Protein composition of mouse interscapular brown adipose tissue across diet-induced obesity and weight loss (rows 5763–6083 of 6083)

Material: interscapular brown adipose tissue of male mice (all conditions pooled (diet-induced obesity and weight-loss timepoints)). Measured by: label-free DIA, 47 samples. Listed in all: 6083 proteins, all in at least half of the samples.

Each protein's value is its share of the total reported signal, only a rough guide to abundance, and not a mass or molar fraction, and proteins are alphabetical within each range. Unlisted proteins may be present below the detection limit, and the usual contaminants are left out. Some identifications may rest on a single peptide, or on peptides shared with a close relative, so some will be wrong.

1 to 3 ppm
Aar2 (Protein AAR2 homolog); Actr6 (Actin-related protein 6); Akap8l (A-kinase anchor protein 8-like); Amotl2 (Angiomotin-like protein 2); Antxr2 (Anthrax toxin receptor 2); Apcs (Serum amyloid P-component); Arel1 (Apoptosis-resistant E3 ubiquitin protein ligase 1); Arhgap12 (Rho GTPase-activating protein 12); Bin2 (Bridging integrator 2); Braf (Serine/threonine-protein kinase B-raf); C9orf72 (Guanine nucleotide exchange factor C9orf72 homolog); Castor1 (Cytosolic arginine sensor for mTORC1 subunit 1); Cdk2 (Cyclin-dependent kinase 2); Cetn3 (Centrin-3); Chd2 (Chromodomain-helicase-DNA-binding protein 2); Cmss1 (Protein CMSS1); Coro6 (Coronin-6); Crocc (Rootletin); Ctc1 (CST complex subunit CTC1); Cttnbp2nl (CTTNBP2 N-terminal-like protein); Cubn (Cubilin); Cyfip2 (Cytoplasmic FMR1-interacting protein 2); Dcp1a (mRNA-decapping enzyme 1A); Dctpp1 (dCTP pyrophosphatase 1); Dgkz (Diacylglycerol kinase zeta); Dnajc17 (DnaJ homolog subfamily C member 17); Dtx2 (Probable E3 ubiquitin-protein ligase DTX2); Egflam (Pikachurin); Ehbp1 (EH domain-binding protein 1).
Eloa (Elongin-A); Erg (Transcriptional regulator ERG); Esf1 (ESF1 homolog); Eya3 (Protein phosphatase EYA3); Fmnl2 (Formin-like protein 2); Fndc3a (Fibronectin type-III domain-containing protein 3A); Ggh (Gamma-glutamyl hydrolase); Golga1 (Golgin subfamily A member 1); Gp5 (Platelet glycoprotein V); Gpm6a (Neuronal membrane glycoprotein M6-a); Herc2 (E3 ubiquitin-protein ligase HERC2); Ints2 (Integrator complex subunit 2); Ints5 (Integrator complex subunit 5); Ireb2 (Iron-responsive element-binding protein 2); Kctd10 (BTB/POZ domain-containing adapter for CUL3-mediated RhoA degradation protein 3); Kdm5c (Lysine-specific demethylase 5C); Kifc3 (Kinesin-like protein KIFC3); Lcorl (Ligand-dependent nuclear receptor corepressor-like protein); Lrrc41 (Leucine-rich repeat-containing protein 41); Lrrk2 (Leucine-rich repeat serine/threonine-protein kinase 2); Lsg1 (Large subunit GTPase 1 homolog); Med4 (Mediator of RNA polymerase II transcription subunit 4); Mlip (Muscular LMNA-interacting protein); Mthfd1l (Monofunctional C1-tetrahydrofolate synthase, mitochondrial); Myo1e (Unconventional myosin-Ie); Ncor2 (Nuclear receptor corepressor 2); Nelfcd (Negative elongation factor D); Neu2 (Sialidase-2); Nt5dc3 (5'-nucleotidase domain-containing protein 3).
P01819 (Ig heavy chain V region MOPC 141); Papola (Poly(A) polymerase alpha); Pcnt (Pericentrin); Peak1 (Inactive tyrosine-protein kinase PEAK1); Piezo1 (Piezo-type mechanosensitive ion channel component 1); Pja2 (E3 ubiquitin-protein ligase Praja-2); Plxna3 (Plexin-A3); Polr2d (DNA-directed RNA polymerase II subunit RPB4); Pom121 (Nuclear envelope pore membrane protein POM 121); Ppl (Periplakin); Prelid3b (PRELI domain containing protein 3B); Prpf40b (Pre-mRNA-processing factor 40 homolog B); Q8R3Y5 (Uncharacterized protein C19orf47 homolog); Q9CWU4 (UPF0690 protein C1orf52 homolog); Rab27b (Ras-related protein Rab-27B); Rasgrf2 (Ras-specific guanine nucleotide-releasing factor 2); Rc3h2 (Roquin-2); Rcor1 (REST corepressor 1); Rhoj (Rho-related GTP-binding protein RhoJ); Ring1 (E3 ubiquitin-protein ligase RING1); Rnf141 (RING finger protein 141); Rrp1 (Ribosomal RNA processing protein 1 homolog A); Scara5 (Scavenger receptor class A member 5); Sdf4 (45 kDa calcium-binding protein); Sec14l2 (SEC14-like protein 2); Sema4b (Semaphorin-4B); Senp3 (Sentrin-specific protease 3); Sgcg (Gamma-sarcoglycan); Sgf29 (SAGA-associated factor 29).
Sp1 (Transcription factor Sp1); Sp110 (Sp110 nuclear body protein); Sp2 (Transcription factor Sp2); St7 (Suppressor of tumorigenicity 7 protein); Sync (Syncoilin); Tab1 (TGF-beta-activated kinase 1 and MAP3K7-binding protein 1); Tbc1d1 (TBC1 domain family member 1); Tbxas1 (Thromboxane-A synthase); Tcp11l1 (T-complex protein 11-like protein 1); Tcp11l2 (T-complex protein 11-like protein 2); Tead1/Tead2/Tead3/… (Transcriptional enhancer factor TEF-1); Tgtp2/Tgtp1 (T-cell-specific guanine nucleotide triphosphate-binding protein 2); Tlk2/Tlk1 (Serine/threonine-protein kinase tousled-like 2); Tmem164 (Transmembrane protein 164); Tmem165 (Putative divalent cation/proton antiporter TMEM165); Tmem63a (Mechanosensitive cation channel TMEM63A); Tp53bp1 (TP53-binding protein 1); Tram1 (Translocating chain-associated membrane protein 1); Trmt6 (tRNA (adenine(58)-N(1))-methyltransferase non-catalytic subunit TRM6); Tsc1 (Hamartin); Tubgcp5 (Gamma-tubulin complex component 5); Uck2 (Uridine-cytidine kinase 2); Usp20 (Ubiquitin carboxyl-terminal hydrolase 20); Usp46 (Ubiquitin carboxyl-terminal hydrolase 46); Virma (Protein virilizer homolog); Wdr70 (WD repeat-containing protein 70); Xpr1 (Solute carrier family 53 member 1).

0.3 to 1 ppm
Abcc5 (ATP-binding cassette sub-family C member 5); Acox2 (Peroxisomal acyl-coenzyme A oxidase 2); Adipor2 (Adiponectin receptor protein 2); Afap1l1 (Actin filament-associated protein 1-like 1); Ago3 (Protein argonaute-3); Ahdc1 (Transcription factor Gibbin); Ahsp (Alpha-hemoglobin-stabilizing protein); Akap5 (A-kinase anchor protein 5); Alox5 (Polyunsaturated fatty acid 5-lipoxygenase); Angptl4 (Angiopoietin-related protein 4); Appbp2 (Amyloid protein-binding protein 2); Arhgap27 (Rho GTPase-activating protein 27); Ark2n (Protein ARK2N); Arpp21 (cAMP-regulated phosphoprotein 21); Banp (Protein BANP); Bod1l (Biorientation of chromosomes in cell division protein 1-like 1); Card10 (Caspase recruitment domain-containing protein 10); Cblb (E3 ubiquitin-protein ligase CBL-B); Cdk19/Cdk8 (Cyclin-dependent kinase 19); Cdk20 (Cyclin-dependent kinase 20); Cops9 (COP9 signalosome complex subunit 9); Ctf1 (Cardiotrophin-1); Cuedc1 (CUE domain-containing protein 1); Dap (Death-associated protein 1); Ddhd1 (Phospholipase DDHD1); Ddx24 (ATP-dependent RNA helicase DDX24); Dhx8 (ATP-dependent RNA helicase DHX8); Dido1 (Death-inducer obliterator 1); Dlgap4 (Disks large-associated protein 4).
Dnase1l1 (Deoxyribonuclease-1-like 1); Dock5 (Dedicator of cytokinesis protein 5); Dop1a (Protein DOP1A); Dpcd (Protein DPCD); Edrf1 (Erythroid differentiation-related factor 1); Eef2kmt (Protein-lysine N-methyltransferase EEF2KMT); Eif1ad (Probable RNA-binding protein EIF1AD); Elp5 (Elongator complex protein 5); Enpp1 (Ectonucleotide pyrophosphatase/phosphodiesterase family member 1); Ercc4 (DNA repair endonuclease XPF); Ercc5 (DNA excision repair protein ERCC-5); Erg28 (Ergosterol biosynthetic protein 28 homolog); Etv6 (Transcription factor ETV6); Fam83h (Protein FAM83H); Fbh1 (F-box DNA helicase 1); Fbxo11 (F-box only protein 11); Ferry3 (FERRY endosomal RAB5 effector complex subunit 3); Fhip1b (FHF complex subunit HOOK-interacting protein 1B); Fiz1 (Flt3-interacting zinc finger protein 1); Fmo4 (Dimethylaniline monooxygenase [N-oxide-forming] 4); Fnbp4 (Formin-binding protein 4); Frs2 (Fibroblast growth factor receptor substrate 2); Fv4 (MLV-related proviral Env polyprotein); Glb1l2 (Beta-galactosidase-1-like protein 2); Gng2 (Guanine nucleotide-binding protein G(I)/G(S)/G(O) subunit gamma-2); Golm1 (Golgi membrane protein 1); Gpm6b (Neuronal membrane glycoprotein M6-b); Gpr107 (Protein GPR107); Gprc5c (G-protein coupled receptor family C group 5 member C).
Gtf2h1 (General transcription factor IIH subunit 1); Gtf3c2 (General transcription factor 3C polypeptide 2); Heatr6 (HEAT repeat-containing protein 6); Ift81 (Intraflagellar transport protein 81 homolog); Ints8 (Integrator complex subunit 8); Ipo8 (Importin-8); Kdm6a (Lysine-specific demethylase 6A); Kics2 (KICSTOR subunit 2); Klhdc10 (Kelch domain-containing protein 10); Kmt2d (Histone-lysine N-methyltransferase 2D); Ksr1 (Kinase suppressor of Ras 1); Ltbp1 (Latent-transforming growth factor beta-binding protein 1); Ltbp3 (Latent-transforming growth factor beta-binding protein 3); Lyst (Lysosomal-trafficking regulator); Manbal (Protein MANBAL); Mast4 (Microtubule-associated serine/threonine-protein kinase 4); Max (Protein max); Mcm7 (DNA replication licensing factor MCM7); Meak7 (MTOR-associated protein MEAK7); Med24 (Mediator of RNA polymerase II transcription subunit 24); Med31 (Mediator of RNA polymerase II transcription subunit 31); Mepce (7SK snRNA methylphosphate capping enzyme); Mettl1 (tRNA (guanine-N(7)-)-methyltransferase); Mogat2 (2-acylglycerol O-acyltransferase 2); Mstn (Growth/differentiation factor 8); Mtmr3 (Phosphatidylinositol-3,5-bisphosphate 3-phosphatase MTMR3); Myoc (Myocilin); N4bp3 (NEDD4-binding protein 3); Nat1 (Arylamine N-acetyltransferase 1).
Nbn (Nibrin); Ncoa7 (Nuclear receptor coactivator 7); Nebl (Nebulette); Nek3 (Serine/threonine-protein kinase Nek3); Nemp1 (Nuclear envelope integral membrane protein 1); Nod1 (Nucleotide-binding oligomerization domain-containing protein 1); Nradd (Death domain-containing membrane protein NRADD); Nsun6 (tRNA (cytosine(72)-C(5))-methyltransferase NSUN6); Oscp1 (Protein OSCP1); P01670 (Ig kappa chain V-III region PC 6684); Pdzd8 (PDZ domain-containing protein 8); Pex10 (Peroxisome biogenesis factor 10); Pkia (cAMP-dependent protein kinase inhibitor alpha); Polr2j (DNA-directed RNA polymerase II subunit RPB11); Polr3e (DNA-directed RNA polymerase III subunit RPC5); Ppp4r3b (Serine/threonine-protein phosphatase 4 regulatory subunit 3B); Prepl (Prolyl endopeptidase-like); Prg4 (Proteoglycan 4); Prkd3 (Serine/threonine-protein kinase D3); Prss56 (Serine protease 56); Rab3il1 (Guanine nucleotide exchange factor for Rab-3A); Rapgef2 (Rap guanine nucleotide exchange factor 2); Rbis (Ribosomal biogenesis factor); Rbm12b2/Rbm12b1 (RNA-binding protein 12B-B); Rbm7 (RNA-binding protein 7); Rchy1 (RING finger and CHY zinc finger domain-containing protein 1); Rictor (Rapamycin-insensitive companion of mTOR); Rit1 (GTP-binding protein Rit1); Rreb1 (Ras-responsive element-binding protein 1).
Rxrg (Retinoic acid receptor RXR-gamma); Saa1 (Serum amyloid A-1 protein); Scyl3 (Protein-associating with the carboxyl-terminal domain of ezrin); Selenow (Selenoprotein W); Senp6 (Sentrin-specific protease 6); Septin3 (Neuronal-specific septin-3); Serf2 (Small EDRK-rich factor 2); Sestd1 (SEC14 domain and spectrin repeat-containing protein 1); Sh3bp1 (SH3 domain-binding protein 1); She (SH2 domain-containing adapter protein E); Slc14a1 (Urea transporter 1); Slc25a34 (Solute carrier family 25 member 34); Slc26a6 (Solute carrier family 26 member 6); Slc35a1 (CMP-sialic acid transporter); Slc35a3 (UDP-N-acetylglucosamine transporter); Slc36a1 (Proton-coupled amino acid transporter 1); Slc9a8 (Sodium/hydrogen exchanger 8); Slx9 (Ribosome biogenesis protein SLX9 homolog); Smarcal1 (SWI/SNF-related matrix-associated actin-dependent regulator of chromatin subfamily A-like protein 1); Smarcd1/Smarcd3 (SWI/SNF-related matrix-associated actin-dependent regulator of chromatin subfamily D member 1); Smpd3 (Sphingomyelin phosphodiesterase 3); Sos1 (Son of sevenless homolog 1); Sp3 (Transcription factor Sp3); Spdya (Speedy protein A); Sstr3 (Somatostatin receptor type 3); Stx1a (Syntaxin-1A); Supt7l (STAGA complex 65 subunit gamma); Szt2 (KICSTOR complex protein SZT2); Terf2 (Telomeric repeat-binding factor 2).
Thap11 (THAP domain-containing protein 11); Thap12 (52 kDa repressor of the inhibitor of the protein kinase); Tmc5 (Transmembrane channel-like protein 5); Tmem87b (Transmembrane protein 87B); Tmprss13 (Transmembrane protease serine 13); Tnip1 (TNFAIP3-interacting protein 1); Tnrc6a (Trinucleotide repeat-containing gene 6A protein); Tpk1 (Thiamine pyrophosphokinase 1); Trim26 (Tripartite motif-containing protein 26); Trim41 (E3 ubiquitin-protein ligase TRIM41); Trub1 (Pseudouridylate synthase TRUB1); Tsen34 (tRNA-splicing endonuclease subunit Sen34); Ttll7 (Tubulin polyglutamylase TTLL7); Txnl4b (Thioredoxin-like protein 4B); Usp45 (Ubiquitin carboxyl-terminal hydrolase 45); Vcpkmt (Protein N-lysine methyltransferase METTL21D); Wac (WW domain-containing adapter protein with coiled-coil); Zfx (Zinc finger X-chromosomal protein); Zfyve1 (Zinc finger FYVE domain-containing protein 1); Znf431 (Zinc finger protein 431); Znf629 (Zinc finger protein 629); Znf830 (Zinc finger protein 830); Zscan26 (Zinc finger and SCAN domain-containing protein 26).

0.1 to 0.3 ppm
Adat3 (Probable inactive tRNA-specific adenosine deaminase-like protein 3); Aff3 (AF4/FMR2 family member 3); Ano8 (Anoctamin-8); Brd2 (Bromodomain-containing protein 2); Celsr1 (Cadherin EGF LAG seven-pass G-type receptor 1); Cln3 (Battenin); Custos (Protein CUSTOS); Cyp39a1 (24-hydroxycholesterol 7-alpha-hydroxylase); Erbb4 (Receptor tyrosine-protein kinase erbB-4); Garnl3 (GTPase-activating Rap/Ran-GAP domain-like protein 3); Itgb1bp2 (Integrin beta-1-binding protein 2); Kdm2a (Lysine-specific demethylase 2A); Lsmem1 (Leucine-rich single-pass membrane protein 1); Med1 (Mediator of RNA polymerase II transcription subunit 1); Men1 (Menin); Nom1 (Nucleolar MIF4G domain-containing protein 1); Nup50 (Nuclear pore complex protein Nup50); Polr1e (DNA-directed RNA polymerase I subunit RPA49); Ppfibp2 (Liprin-beta-2).
Prex1 (Phosphatidylinositol 3,4,5-trisphosphate-dependent Rac exchanger 1 protein); Psd3 (PH and SEC7 domain-containing protein 3); Ptprn2 (Receptor-type tyrosine-protein phosphatase N2); Q8K207 (Uncharacterized protein C1orf21 homolog); Shq1 (Protein SHQ1 homolog); Suz12 (Polycomb protein Suz12); Tenm4 (Teneurin-4); Terf2ip (Telomeric repeat-binding factor 2-interacting protein 1); Tpbgl (Trophoblast glycoprotein-like); Urb1 (Nucleolar pre-ribosomal-associated protein 1); Yaf2 (YY1-associated factor 2); Znf703 (Zinc finger protein 703).

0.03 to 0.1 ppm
Arhgap45 (Rho GTPase-activating protein 45); Fam76b (Protein FAM76B); Hecw2 (E3 ubiquitin-protein ligase HECW2); Kiaa0232 (Uncharacterized protein KIAA0232); Phf10 (PHD finger protein 10); Snx29 (Sorting nexin-29); Xylb (Xylulose kinase).

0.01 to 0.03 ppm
Agap1 (Arf-GAP with GTPase, ANK repeat and PH domain-containing protein 1).